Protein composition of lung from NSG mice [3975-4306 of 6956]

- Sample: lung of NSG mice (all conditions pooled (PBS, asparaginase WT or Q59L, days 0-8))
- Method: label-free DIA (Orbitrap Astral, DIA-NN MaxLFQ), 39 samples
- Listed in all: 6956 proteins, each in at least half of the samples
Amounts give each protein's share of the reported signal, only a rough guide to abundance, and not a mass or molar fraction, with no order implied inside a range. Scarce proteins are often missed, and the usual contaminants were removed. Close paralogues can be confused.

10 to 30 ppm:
- Abat – 4-aminobutyrate aminotransferase, mitochondrial
- Acp5 – Tartrate-resistant acid phosphatase type 5
- Acsl3 – Fatty acid CoA ligase Acsl3
- Acsm1 – Acyl-coenzyme A synthetase ACSM1, mitochondrial
- Adarb1 – Double-stranded RNA-specific editase 1
- Adnp – Activity-dependent neuroprotector homeobox protein
- Adrb2 – Beta-2 adrenergic receptor
- Afg1l – AFG1-like ATPase
- Agpat5 – 1-acyl-sn-glycerol-3-phosphate acyltransferase epsilon
- Ahcyl1 – S-adenosylhomocysteine hydrolase-like protein 1
- Akap10 – A-kinase anchor protein 10, mitochondrial
- Akt3 – RAC-gamma serine/threonine-protein kinase
- Aldh1l2 – Mitochondrial 10-formyltetrahydrofolate dehydrogenase
- Amy1 – Alpha-amylase 1
- Anapc4 – Anaphase-promoting complex subunit 4
- Angpt1 – Angiopoietin-1
- Ankle2 – Ankyrin repeat and LEM domain-containing protein 2
- Antkmt – Adenine nucleotide translocase lysine N-methyltransferase
- Anxa8 – Annexin A8
- Ap4m1 – AP-4 complex subunit mu-1
- Apaf1 – Apoptotic protease-activating factor 1
- Apobr – Apolipoprotein B receptor
- Arhgap21 – Rho GTPase-activating protein 21
- Arhgap26 – Rho GTPase-activating protein 26
- Arhgap30 – Rho GTPase-activating protein 30
- Arhgap44 – Rho GTPase-activating protein 44
- Arhgef16 – Rho guanine nucleotide exchange factor 16
- Arid1b – AT-rich interactive domain-containing protein 1B
- Arl2bp – ADP-ribosylation factor-like protein 2-binding protein
- Atp7a – Copper-transporting ATPase 1
- Atrx – Transcriptional regulator ATRX
- Atxn2 – Ataxin-2
- Aup1 – Lipid droplet-regulating VLDL assembly factor AUP1
- B4galnt1 – Beta-1,4 N-acetylgalactosaminyltransferase 1
- Bcl2l2 – Bcl-2-like protein 2
- Bltp3b – Bridge-like lipid transfer protein family member 3B
- Bmp3 – Bone morphogenetic protein 3
- Bsdc1 – BSD domain-containing protein 1
- C5ar1 – C5a anaphylatoxin chemotactic receptor 1
- Carnmt1 – Carnosine N-methyltransferase
- Cblb – E3 ubiquitin-protein ligase CBL-B
- Ccdc12 – Coiled-coil domain-containing protein 12
- Ccdc50 – Coiled-coil domain-containing protein 50
- Ccdc85c – Coiled-coil domain-containing protein 85C
- Ccdc90b – Coiled-coil domain-containing protein 90B, mitochondrial
- Ccz1 – Vacuolar fusion protein CCZ1 homolog
- Cdkn2aip – CDKN2A-interacting protein
- Cetn3 – Centrin-3
- Cfd – Complement factor D
- Chmp2a – Charged multivesicular body protein 2a
- Cic – Protein capicua homolog
- Clcc1 – Chloride channel CLIC-like protein 1
- Cldnd1 – Claudin domain-containing protein 1
- Clec1b – C-type lectin domain family 1 member B
- Clptm1 – Putative lipid scramblase CLPTM1
- Clpx – ATP-dependent clpX-like chaperone, mitochondrial
- Cnnm3 – Metal transporter CNNM3
- Coro2a – Coronin-2A
- Cox15 – Heme A synthase COX15
- Cpm – Carboxypeptidase M
- Cpne2 – Copine-2
- Cpsf2 – Cleavage and polyadenylation specificity factor subunit 2
- Creld2 – Protein disulfide isomerase Creld2
- Cth – Cystathionine gamma-lyase
- Ctsh – Pro-cathepsin H
- Cul4b – Cullin-4B
- Cux1 – Homeobox protein cut-like 1
- Cwf19l2 – CWF19-like protein 2
- Cx3cl1 – Fractalkine
- Cyyr1 – Cysteine and tyrosine-rich protein 1
- D17h6s53e – Uncharacterized protein C6orf47 homolog
- Ddx50 – ATP-dependent RNA helicase DDX50
- Dhodh – Dihydroorotate dehydrogenase (quinone), mitochondrial
- Dhx36 – ATP-dependent DNA/RNA helicase DHX36
- Dhx38 – Pre-mRNA-splicing factor ATP-dependent RNA helicase PRP16
- Dipk2a – Divergent protein kinase domain 2A
- Dmap1 – DNA methyltransferase 1-associated protein 1
- Dnaaf5 – Dynein axonemal assembly factor 5
- Dnajb6 – DnaJ homolog subfamily B member 6
- Dnajc24 – DnaJ homolog subfamily C member 24
- Dnajc7 – DnaJ homolog subfamily C member 7
- Dock10 – Dedicator of cytokinesis protein 10
- Dock5 – Dedicator of cytokinesis protein 5
- Dok2 – Docking protein 2
- Drap1 – Dr1-associated corepressor
- Eef1e1 – Eukaryotic translation elongation factor 1 epsilon-1
- Eif2b2 – Translation initiation factor eIF2B subunit beta
- Emc7 – Endoplasmic reticulum membrane protein complex subunit 7
- Enah – Protein enabled homolog
- Epm2aip1 – EPM2A-interacting protein 1
- Exoc3l4 – Exocyst complex component 3-like protein 4
- Exoc6 – Exocyst complex component 6
- Fam177a1 – Protein FAM177A1
- Fam20b – Glycosaminoglycan xylosylkinase
- Fam50a – Protein FAM50A
- Fblim1 – Filamin-binding LIM protein 1
- Fen1 – Flap endonuclease 1
- Fes – Tyrosine-protein kinase Fes/Fps
- Fgr – Tyrosine-protein kinase Fgr
- Fndc3a – Fibronectin type-III domain-containing protein 3A
- Foxk1 – Forkhead box protein K1
- Gas7 – Growth arrest-specific protein 7
- Gatad2a – Transcriptional repressor p66 alpha
- Gbp3 – Guanylate-binding protein 3
- Gfm1 – Elongation factor G, mitochondrial
- Gigyf2 – GRB10-interacting GYF protein 2
- Gimap8 – GTPase IMAP family member 8
- Gla – Alpha-galactosidase A
- Gmpr2 – GMP reductase 2
- Gna12 – Guanine nucleotide-binding protein subunit alpha-12
- Gnai3 – Guanine nucleotide-binding protein G(i) subunit alpha-3
- Gngt2 – Guanine nucleotide-binding protein G(I)/G(S)/G(O) subunit gamma-T2
- Golt1b – Vesicle transport protein GOT1B
- Gpcpd1 – Glycerophosphocholine phosphodiesterase GPCPD1
- Gucy1a2 – Guanylate cyclase soluble subunit alpha-2
- Hbq1b – Globin d1
- Hdhd5 – Haloacid dehalogenase-like hydrolase domain-containing 5
- Heatr1 – HEAT repeat-containing protein 1
- Hectd4 – HECT domain E3 ubiquitin protein ligase 4
- Hikeshi – Protein Hikeshi
- Hmbox1 – Homeobox-containing protein 1
- Hmgcs1 – Hydroxymethylglutaryl-CoA synthase, cytoplasmic
- Hmox1 – Heme oxygenase 1
- Hspbap1 – HSPB1-associated protein 1
- Hykk – Hydroxylysine kinase
- Icmt – Protein-S-isoprenylcysteine O-methyltransferase
- Icoslg – ICOS ligand
- Ifngr1 – Interferon gamma receptor 1
- Il16 – Pro-interleukin-16
- Ints1 – Integrator complex subunit 1
- Isy1 – Pre-mRNA-splicing factor ISY1 homolog
- Itga7 – Integrin alpha-7
- Itgb6 – Integrin beta-6
- Itm2c – Integral membrane protein 2C
- Jam2 – Junctional adhesion molecule B
- Kalrn – Kalirin
- Katnb1 – Katanin p80 WD40 repeat-containing subunit B1
- Kct2 – Keratinocyte-associated transmembrane protein 2
- Kiaa2013 – Uncharacterized protein KIAA2013
- Kif1b – Kinesin-like protein KIF1B
- Kif21a – Kinesin-like protein KIF21A
- Kif3b – Kinesin-like protein KIF3B
- Ksr1 – Kinase suppressor of Ras 1
- Lamp2 – Lysosome-associated membrane glycoprotein 2
- Lcat – Phosphatidylcholine-sterol acyltransferase
- Lcp2 – Lymphocyte cytosolic protein 2
- Lig3 – DNA ligase 3
- Lmbrd2 – G-protein coupled receptor-associated protein LMBRD2
- Lmod1 – Leiomodin-1
- Lpin2 – Phosphatidate phosphatase LPIN2
- Lratd2 – LRAT domain containing 1
- Lss – Lanosterol synthase
- Macrod1 – ADP-ribose glycohydrolase MACROD1
- Maea – E3 ubiquitin-protein transferase MAEA
- Map1b – Microtubule-associated protein 1B
- Map4k4 – Mitogen-activated protein kinase kinase kinase kinase 4
- Mcm7 – DNA replication licensing factor MCM7
- Mdn1 – Midasin
- Mepce – 7SK snRNA methylphosphate capping enzyme
- Mfn2 – Mitofusin-2
- Mgat1 – Alpha-1,3-mannosyl-glycoprotein 2-beta-N-acetylglucosaminyltransferase
- Mid1ip1 – Mid1-interacting protein 1
- Mob4 – MOB-like protein phocein
- Mocos – Molybdenum cofactor sulfurase
- Mocs1 – Molybdenum cofactor biosynthesis protein 1
- Mpeg1 – Macrophage-expressed gene 1 protein
- Mpp7 – MAGUK p55 subfamily member 7
- Mras – Ras-related protein M-Ras
- Mrpl21 – Large ribosomal subunit protein bL21m
- Mrpl27 – Large ribosomal subunit protein bL27m
- Mrpl39 – Large ribosomal subunit protein mL39
- Mrpl58 – Large ribosomal subunit protein mL62
- Mrrf – Ribosome-recycling factor, mitochondrial
- Mta1 – Metastasis-associated protein MTA1
- Mtfr1 – Mitochondrial fission regulator 1
- Mtmr3 – Phosphatidylinositol-3,5-bisphosphate 3-phosphatase MTMR3
- Mtpap – Poly(A) RNA polymerase, mitochondrial
- Myoz2 – Myozenin-2
- Nckipsd – NCK-interacting protein with SH3 domain
- Ndufv3 – NADH dehydrogenase [ubiquinone] flavoprotein 3, mitochondrial
- Nelfe – Negative elongation factor E
- Nfkb2 – Nuclear factor NF-kappa-B p100 subunit
- Ngly1 – Peptide-N(4)-(N-acetyl-beta-glucosaminyl)asparagine amidase
- Nme7 – Nucleoside diphosphate kinase homolog 7
- Nop2 – 28S rRNA (cytosine-C(5))-methyltransferase
- Nrbp1 – Nuclear receptor-binding protein
- Nrp2 – Neuropilin-2
- Nubpl – Iron-sulfur cluster transfer protein NUBPL
- Nudt12 – NAD-capped RNA hydrolase NUDT12
- Nup188 – Nucleoporin NUP188
- Nup43 – Nucleoporin Nup43
- Osbpl1a – Oxysterol-binding protein-related protein 1
- Otud4 – OTU domain-containing protein 4
- Otud6b – Deubiquitinase OTUD6B
- P3h1 – Prolyl 3-hydroxylase 1
- Papola – Poly(A) polymerase alpha
- Parp12 – Protein mono-ADP-ribosyltransferase PARP12
- Pcbd2 – Pterin-4-alpha-carbinolamine dehydratase 2
- Pclo – Protein piccolo
- Pcm1 – Pericentriolar material 1 protein
- Pdcd4 – Programmed cell death protein 4
- Pde3a – cGMP-inhibited 3',5'-cyclic phosphodiesterase 3A
- Pde4d – 3',5'-cyclic-AMP phosphodiesterase 4D
- Pdk2 – [Pyruvate dehydrogenase (acetyl-transferring)] kinase isozyme 2, mitochondrial
- Pgam5 – Serine/threonine-protein phosphatase PGAM5, mitochondrial
- Pgghg – Protein-glucosylgalactosylhydroxylysine glucosidase
- Phactr2 – Phosphatase and actin regulator
- Phf3 – PHD finger protein 3
- Phkg1 – Phosphorylase b kinase gamma catalytic chain, skeletal muscle/heart isoform
- Pitpnm1 – Membrane-associated phosphatidylinositol transfer protein 1
- Pkp4 – Plakophilin-4
- Plcb1 – 1-phosphatidylinositol 4,5-bisphosphate phosphodiesterase beta-1
- Pld1 – Phospholipase D1
- Plxna4 – Plexin-A4
- Pm20d1 – N-fatty-acyl-amino acid synthase/hydrolase PM20D1
- Podn – Podocan
- Pogz – Pogo transposable element with ZNF domain
- Polr2h – DNA-directed RNA polymerases I, II, and III subunit RPABC3
- Ppil3 – Peptidyl-prolyl cis-trans isomerase-like 3
- Ppip5k2 – Inositol hexakisphosphate and diphosphoinositol-pentakisphosphate kinase 2
- Ppox – Protoporphyrinogen oxidase
- Prcp – Lysosomal Pro-X carboxypeptidase
- Prex2 – Phosphatidylinositol 3,4,5-trisphosphate-dependent Rac exchanger 2 protein
- Prkar2b – cAMP-dependent protein kinase type II-beta regulatory subunit
- Prnp – Major prion protein
- Prodh – Proline dehydrogenase 1, mitochondrial
- Prps1 – Ribose-phosphate pyrophosphokinase 1
- Ptk2b – Protein-tyrosine kinase 2-beta
- Ptprk – Receptor-type tyrosine-protein phosphatase kappa
- Pus1 – Pseudouridylate synthase 1 homolog
- Q8C5K5 – Uncharacterized protein CXorf38 homolog
- Rabgef1 – Rab5 GDP/GTP exchange factor
- Rap1gap – Rap1 GTPase-activating protein 1
- Rapgef1 – CRK SH3-binding GNRP
- Rapgef2 – Rap guanine nucleotide exchange factor 2
- Rapgef3 – Rap guanine nucleotide exchange factor 3
- Rapgef4 – Rap guanine nucleotide exchange factor 4
- Rasgrf2 – Ras-specific guanine nucleotide-releasing factor 2
- Rassf2 – Ras association domain-containing protein 2
- Rbm26 – RNA-binding protein 26
- Rbm6 – RNA binding motif protein 6
- Rcn2 – Reticulocalbin-2
- Rftn1 – Raftlin
- Rmc1 – Regulator of MON1-CCZ1 complex
- Rnf14 – E3 ubiquitin-protein ligase RNF14
- Rnf2 – E3 ubiquitin-protein ligase RING2
- Rnf40 – E3 ubiquitin-protein ligase BRE1B
- Rpl11 – Large ribosomal subunit protein uL5
- Rtkn2 – Rhotekin-2
- Ryr2 – Ryanodine receptor 2
- Sap130 – Histone deacetylase complex subunit SAP130
- Sbf2 – Myotubularin-related protein 13
- Scamp1 – Secretory carrier-associated membrane protein 1
- Scyl1 – N-terminal kinase-like protein
- Sec24a – Protein transport protein Sec24A
- Sec61g – Protein transport protein Sec61 subunit gamma
- Selenoh – Selenoprotein H
- Sepsecs – O-phosphoseryl-tRNA(Sec) selenium transferase
- Septin6 – Septin-6
- Serpina7 – Thyroxine-binding globulin
- Sftpb – Pulmonary surfactant-associated protein B
- Sgpp1 – Sphingosine-1-phosphate phosphatase 1
- Sh2d4a – SH2 domain-containing protein 4A
- Sh3pxd2b – SH3 and PX domain-containing protein 2B
- Shroom2 – Protein Shroom2
- Sirt5 – NAD-dependent protein deacylase sirtuin-5, mitochondrial
- Skap2 – Src kinase-associated phosphoprotein 2
- Slc1a5 – Neutral amino acid transporter B(0)
- Slc23a2 – Solute carrier family 23 member 2
- Slc9a6 – Sodium/hydrogen exchanger 6
- Smcr8 – Guanine nucleotide exchange protein SMCR8
- Smpd1 – Sphingomyelin phosphodiesterase
- Smpd4 – Sphingomyelin phosphodiesterase 4
- Smtnl2 – Smoothelin-like protein 2
- Spast – Spastin
- Ssu72 – RNA polymerase II subunit A C-terminal domain phosphatase SSU72
- St3gal1 – CMP-N-acetylneuraminate-beta-galactosamide-alpha-2,3-sialyltransferase 1
- Stambp – STAM-binding protein
- Stap2 – Signal-transducing adaptor protein 2
- Stk26 – Serine/threonine-protein kinase 26
- Sult1d1 – Sulfotransferase 1 family member D1
- Svip – Small VCP/p97-interacting protein
- Syap1 – Synapse-associated protein 1
- Tapt1 – Transmembrane anterior posterior transformation protein 1
- Tars2 – Threonine--tRNA ligase, mitochondrial
- Tbc1d15 – TBC1 domain family member 15
- Tbc1d5 – TBC1 domain family member 5
- Tgfbr2 – TGF-beta receptor type-2
- Tgfbrap1 – Transforming growth factor-beta receptor-associated protein 1
- Timp3 – Metalloproteinase inhibitor 3
- Tmlhe – Trimethyllysine dioxygenase, mitochondrial
- Tmppe – Transmembrane protein with metallophosphoesterase domain
- Tnfaip8l2 – Tumor necrosis factor alpha-induced protein 8-like protein 2
- Top3b – DNA topoisomerase 3-beta-1
- Tp53bp2 – Apoptosis-stimulating of p53 protein 2
- Tpmt – Thiopurine S-methyltransferase
- Tra2a – Transformer-2 protein homolog alpha
- Trabd – TraB domain-containing protein
- Traf7 – E3 ubiquitin-protein ligase TRAF7
- Trappc10 – Trafficking protein particle complex subunit 10
- Trmt2a – tRNA (uracil-5-)-methyltransferase homolog A
- Trp53rka – non-specific serine/threonine protein kinase
- Tsga10 – Testis-specific gene 10 protein
- Ttc7b – Tetratricopeptide repeat protein 7B
- Tubgcp2 – Gamma-tubulin complex component 2
- Ube2e2 – Ubiquitin-conjugating enzyme E2 E2
- Ube3c – Ubiquitin-protein ligase E3C
- Ubr2 – E3 ubiquitin-protein ligase UBR2
- Ubtd1 – Ubiquitin domain-containing protein 1
- Uqcc1 – Ubiquinol-cytochrome c reductase complex assembly factor 1
- Uqcc2 – Ubiquinol-cytochrome c reductase complex assembly factor 2
- Vars2 – Valine--tRNA ligase, mitochondrial
- Virma – Protein virilizer homolog
- Vps13d – Vacuolar protein sorting 13D
- Vps33a – Vacuolar protein sorting-associated protein 33A
- Vps39 – Vam6/Vps39-like protein
- Vps51 – Vacuolar protein sorting-associated protein 51 homolog
- Vps8 – Vacuolar protein sorting-associated protein 8 homolog
- Washc1 – WASH complex subunit 1
- Wdr18 – WD repeat-containing protein 18
- Wdr45 – WD repeat domain phosphoinositide-interacting protein 4
- Wdr6 – tRNA (34-2'-O)-methyltransferase regulator WDR6
- Wdr77 – Methylosome protein WDR77
- Wfs1 – Wolframin
- Xaf1 – XIAP-associated factor 1
- Yme1l1 – ATP-dependent zinc metalloprotease YME1L1
- Yod1 – Ubiquitin thioesterase OTU1
- Yy1 – Transcriptional repressor protein YY1
- Zc3h15 – Zinc finger CCCH domain-containing protein 15
- Zc3h4 – Zinc finger CCCH domain-containing protein 4
- Zswim8 – Zinc finger SWIM domain-containing protein 8
- Zyg11b – Protein zyg-11 homolog B